Title: CSP2, Cold shock protein 2 in Arabidopsis thaliana

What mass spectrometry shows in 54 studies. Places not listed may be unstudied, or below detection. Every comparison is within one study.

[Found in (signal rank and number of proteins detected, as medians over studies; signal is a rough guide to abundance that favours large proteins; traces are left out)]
mature pollen: rank 130 of 3700 (1 study)
seed: rank 390 of 4600 (2 studies, 210 to 570)
cultured cells: rank 580 of 3500 (3 studies, 530 to 620)
whole plant: rank 770 of 4600 (4 studies, 190 to 990)
seedling: rank 820 of 4300 (15 studies, middle half 630 to 1500)
rosette: rank 900 of 4000 (2 studies, 860 to 940)
embryo: rank 710 of 1900 (1 study)
cell suspension culture: rank 1300 of 4800 (1 study)
leaf: rank 1100 of 3000 (9 studies, middle half 890 to 1600)
shoot: rank 1500 of 4100 (6 studies, 130 to 3700)
root: rank 2100 of 5700 (6 studies, 170 to 4700)
leaf epidermis (Arabidopsis thaliana with Fusarium graminearum): rank 2300 of 3600 (1 study)
leaf epidermis: rank 2500 of 3700 (1 study)

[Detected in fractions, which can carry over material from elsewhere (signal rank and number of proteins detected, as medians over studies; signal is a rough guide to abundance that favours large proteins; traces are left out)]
hypocotyl, membranes: rank 98 of 910 (1 study)
seed, monosomes: rank 280 of 6300 (1 study)
seedling, heat-stable proteome: rank 170 of 650 (1 study)
root, plasma membrane: rank 700 of 4800 (1 study)
hypocotyl, cytosol: rank 730 of 2900 (1 study)
seed, polysomes: rank 1700 of 6400 (1 study)

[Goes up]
seeds of Arabidopsis thaliana accession Cvi-0 vs seeds of Arabidopsis thaliana accession Col-0 | Cvi-0 vs Col-0, imbibed seeds, monosomal fraction | 2.4x (n=3)
seedlings of Arabidopsis thaliana Col-0 | 150 mM NaCl for 2 days vs untreated, in Col-0 | 3.4x (n=3)

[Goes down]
Arabidopsis thaliana Col-0 plants | nitrogen starvation vs control with nitrogen | 2.5x (n=4)
Arabidopsis thaliana plants | nitrogen starvation vs control with nitrogen, in atg5 knockout | 2.5x (n=4)
Arabidopsis thaliana plants | nitrogen starvation vs control with nitrogen, in atg7 knockout | 1.8x (n=4)
Arabidopsis thaliana plants | nitrogen starvation vs control with nitrogen, in atg8 nine-gene mutant | 1.9x (n=4)

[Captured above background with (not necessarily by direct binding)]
oligo(dT) RNA interactome capture pull-downs from leaves of mature Arabidopsis thaliana Col-0 plants | UV crosslinked vs non-crosslinked oligo(dT) capture | 18x (n=4)
pull-downs from leaves of four-week-old Arabidopsis thaliana plants 24 h after inoculation with Pseudomonas syringae pv. maculicola ES4326 | K48-linked tetraubiquitin pull-down vs monoubiquitin | 2.8x (n=3)
pull-downs from leaves of four-week-old Arabidopsis thaliana plants 24 h after inoculation with Pseudomonas syringae pv. maculicola ES4326 | M1-linked tetraubiquitin pull-down vs monoubiquitin | 2.5x (n=3)
streptavidin pull-downs from 10-day-old Arabidopsis thaliana seedlings | SR45-TurboID vs TurboID-YFP control | 4.3x (n=3)
streptavidin pull-downs from biotin-treated Arabidopsis thaliana seedlings expressing TurboID fusions | RSB-TurboID pull-down vs YFP-TurboID control | 2.3x (n=3)
streptavidin pull-downs from 7-day-old Arabidopsis thaliana seedlings expressing TurboID-Venus-ROP6 vs streptavidin pull-downs from 7-day-old Arabidopsis thaliana seedlings expressing TurboID-YFP | TurboID-ROP6 pull-down vs TurboID-YFP alone, both IAA-treated | 3.2x (n=3)